# Jam2 Junctional adhesion molecule B in Mus musculus [Q9JI59]

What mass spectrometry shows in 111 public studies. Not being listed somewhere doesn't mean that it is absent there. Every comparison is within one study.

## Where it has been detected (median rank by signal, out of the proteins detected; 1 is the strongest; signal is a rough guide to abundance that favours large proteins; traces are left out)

  spinal cord neural stem cells  no. 1600 of 5400 (1 study)
  spinal cord stem cell cultures  no. 2100 of 7700 (1 study)
  brain endothelial cells  no. 1900 of 5500 (3 studies, 1900 to 2900)
  small intestine  no. 2300 of 6900 (1 study)
  cardiomyocytes  no. 2300 of 5800 (2 studies, 1800 to 2800)
  embryonic stem cells  no. 2500 of 5600 (15 studies, middle half 2500 to 3100)
  forebrain  no. 3100 of 7600 (1 study)
  heart left ventricle  no. 2600 of 5000 (1 study)
  striatum  no. 3300 of 7800 (1 study)
  right ventricle  no. 2600 of 4800 (2 studies, 2100 to 3000)
  cerebellum  no. 3100 of 6400 (4 studies, 2000 to 3500)
  liver sinusoidal endothelial cells  no. 3200 of 6500 (1 study)
  liver endothelial cells  no. 2600 of 4100 (1 study)
  testis  no. 3800 of 8900 (2 studies, 3500 to 4100)
  thalamus  no. 3800 of 8800 (1 study)
  full-grown oocytes  no. 2600 of 4200 (1 study)
  cortex  no. 3300 of 6700 (1 study)
  hippocampus  no. 3400 of 6800 (7 studies, 1900 to 5400)
  astrocytes  no. 3400 of 6800 (2 studies, 3400 to 3500)
  heart  no. 3200 of 5500 (7 studies, 2300 to 4900)
  left ventricle  no. 3000 of 4800 (3 studies, 2200 to 3500)
  retina  no. 3400 of 6100 (3 studies, 3400 to 4300)
  brown adipose tissue  no. 3000 of 4700 (5 studies, 2700 to 4200)
  glomerulus  no. 3500 of 6200 (2 studies, 2700 to 4400)
  corpus callosum  no. 3300 of 5100 (2 studies, 2800 to 3800)
  pluripotent stem cells  no. 4000 of 7000 (1 study)
  glomeruli  no. 4700 of 9700 (1 study)
  brain  no. 4000 of 6900 (11 studies, middle half 3400 to 4700)
  hypothalamus  no. 4200 of 7100 (2 studies, 4000 to 4300)
  cortical neurons  no. 4100 of 6900 (1 study)
  subcutaneous white adipose tissue  no. 3900 of 6100 (1 study)
  adipose tissue  no. 4100 of 6500 (1 study)
  C2C12 cells  no. 4400 of 7200 (1 study)
  visceral adipose tissue  no. 4900 of 8700 (1 study)
  lung fibroblasts  no. 4500 of 7100 (1 study)
  lung  no. 4900 of 8500 (4 studies, 4000 to 5800)
  gonadal adipose tissue  no. 4300 of 6400 (1 study)
  dorsal root ganglion  no. 5200 of 8800 (2 studies, 4500 to 5900)
  cerebral cortex  no. 4800 of 7500 (2 studies, 4200 to 5400)
  subcutaneous adipose tissue  no. 5200 of 8700 (1 study)
  prefrontal cortex  no. 4500 of 6400 (1 study)
  kidney glomerulus  no. 5300 of 8800 (1 study)
  ovary  no. 5500 of 7900 (1 study)

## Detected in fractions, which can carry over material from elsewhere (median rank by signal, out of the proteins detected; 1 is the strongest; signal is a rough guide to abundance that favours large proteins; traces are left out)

  embryonic stem cells, cell surface  no. 110 of 1000 (1 study)
  pancreatic cancer cells, cell surface  no. 110 of 590 (1 study)
  dermal microvascular endothelial cells, extracellular vesicles  no. 530 of 3300 (1 study)
  brain microvessels, microvascular fragments  no. 990 of 9100 (1 study)

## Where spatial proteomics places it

  plasma membrane  E14TG2a cells

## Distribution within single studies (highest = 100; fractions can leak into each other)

  brain 100, kidney 37, liver 28
  dorsal spinal cord 100, dorsal root ganglion 48, sciatic nerve 32

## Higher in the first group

  5 uM corticosterone (24 h) vs medium control, in mouse brain endothelial bEnd.3 cells: 2.5-fold (n=5)
  4 weeks vs 1 week of age, in brain of C57BL/6J mice: 1.8-fold (n=9)
  2i + LIF medium vs serum + LIF medium, in 46C mouse embryonic stem cells: 2.8-fold (n=2)
  450 mOsm/l medium vs 350 mOsm/l control, both at 37 °C, in quiescent primary lung fibroblasts from mice, grown to confluence in culture: 1.6-fold (n=2)
  postnatal day 15 vs day 10, in oocytes isolated from mouse ovaries: 7.3-fold (n=6)
  ERK inhibitor (24 h) vs DMSO, in primary myoblasts isolated from mouse gastrocnemius muscle and expanded in culture: quantified only in ERK inhibitor (n=3)
  glutamatergic neuron-specific Fbxo7 knockout vs wild type, in synaptic membrane fraction from striatum of mice: 1.6-fold (n=3)
  NHWD870 (4 mg/kg, 3 weeks) vs untreated, in testis of six-week-old male C57 mice: 1.3-fold (n=3)

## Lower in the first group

  24 h of epiblast-like cell induction vs untreated, in mouse embryonic stem cells (E14TG2a) differentiated towards epiblast-like cells: 3.4-fold (n=4)
  48 h of epiblast-like cell induction vs untreated, in mouse embryonic stem cells (E14TG2a) differentiated towards epiblast-like cells: quantified only in 0 min (n=4)
  epiblast-like stem cells (72 h) vs 2iL ground state, in mouse E14Tg2a embryonic stem cells: quantified only in 2iL ground state (n=3)
  CHIR99021 only (PD0325901 withdrawn) for 1 day vs 2iL, in mouse E14Tg2a embryonic stem cells: 2-fold (n=3)
  XO vs XX wild type, in female 1.8 XX mouse embryonic stem cells: 1.9-fold (n=6)
  Klhl13 and Dusp9 heterozygous deletion vs XX wild type, in female 1.8 XX mouse embryonic stem cells: 1.9-fold (n=6)
  48 h vs 0 h, in mouse embryonic stem cell-derived gastruloids: quantified only in 0 h (n=3)
  72 h vs 0 h, in mouse embryonic stem cell-derived gastruloids: quantified only in 0 h (n=3)
  96 h vs 0 h, in mouse embryonic stem cell-derived gastruloids: quantified only in 0 h (n=3)
  120 h vs 0 h, in mouse embryonic stem cell-derived gastruloids: quantified only in 0 h (n=3)
  medium from Atg7 knockout adipocytes vs medium from wild type adipocytes, both on high-fat diet, in medium conditioned for 24 h by gonadal white adipose tissue adipocytes from high-fat-diet-fed mice: 3-fold (n=4)
  heterozygous Chchd10 mutant knock-in vs wild type, in heart tissue of mice: 1.3-fold (n=4)
  4F mini-oocytes (day 21) vs in vivo fully grown oocytes, in oocyte-like cells (mini-oocytes) induced in culture from mouse embryonic stem cells vs fully grown oocytes collected from ovaries of mice: quantified only in In vivo oocytes (n=3)
  8F mini-oocytes (day 21) vs in vivo fully grown oocytes, in oocyte-like cells (mini-oocytes) induced in culture from mouse embryonic stem cells vs fully grown oocytes collected from ovaries of mice: quantified only in In vivo oocytes (n=3)
  zygotene vs leptotene spermatocytes, in sorted male germ cells from mouse testis: quantified only in Leptotene (n=3)
  smooth muscle-specific LRP1 knockout vs wild type, in superior mesenteric artery of 14-week-old mice: quantified only in wild type (n=4)

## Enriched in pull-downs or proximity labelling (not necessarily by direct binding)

  astrocyte TurboID pull-down vs tdTomato control pull-down, both PBS-injected, in streptavidin pull-downs of biotinylated proteins from cortex of adult mice with astrocyte-specific AAV expression: 2.5-fold (n=3)
  astrocyte TurboID pull-down vs tdTomato control pull-down, both LPS-injected, in streptavidin pull-downs of biotinylated proteins from cortex of adult mice with astrocyte-specific AAV expression: quantified only in TurboID LPS (n=3)
  FZD4-BioID pull-down vs GFP-BioID pull-down, in streptavidin pull-downs of V5-FZD4-BioID from mouse bEnd.3 brain endothelial cells vs streptavidin pull-downs of GFP-BioID from mouse bEnd.3 brain endothelial cells: 28-fold (n=2)

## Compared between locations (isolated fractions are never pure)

  isolated brain endothelial cells vs full brain tissue, in Mus musculus: 2.2-fold higher (n=4)
  dorsal spinal cord vs dorsal root ganglia, in Mus musculus: 2.1-fold higher (n=6)
  kidney vs brain, in Mus musculus: 2.8-fold lower (n=2)
  liver vs brain, in Mus musculus: 3.6-fold lower (n=2)
  outer nuclear layer vs photoreceptor segments, in control mice, in Mus musculus: 4.9-fold higher (n=6)

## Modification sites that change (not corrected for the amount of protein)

  S286 phosphorylation (Q9JI59): etoposide (0.5 µM, 4 h) vs untreated, in mouse embryonic stem cells grown in SILAC medium: 2.1-fold lower (n=2)